ACBD5, Acyl-CoA-binding domain-containing protein 5, Canis lupus

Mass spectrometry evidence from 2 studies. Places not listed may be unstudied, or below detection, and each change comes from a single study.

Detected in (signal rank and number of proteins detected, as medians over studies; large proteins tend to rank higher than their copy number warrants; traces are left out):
• endothelial colony-forming cells | no. 4600 of 7200 (1 study)

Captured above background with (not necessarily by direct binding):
• anti-GFP pull-downs from MDCK-C7 cells expressing tagged human claudins or GFP; claudin 1 pull-down vs GFP alone: 4.6x (n=4)
• anti-GFP pull-downs from MDCK-C7 cells expressing tagged human claudins or GFP; claudin 10b pull-down vs GFP alone: quantified only in Claudin 10b (n=4)
• anti-GFP pull-downs from MDCK-C7 cells expressing tagged human claudins or GFP; claudin 15 pull-down vs GFP alone: 2.2x (n=4)
• anti-GFP pull-downs from MDCK-C7 cells expressing tagged human claudins or GFP; claudin 16 pull-down vs GFP alone: 2.5x (n=3); this study has 2 more such comparisons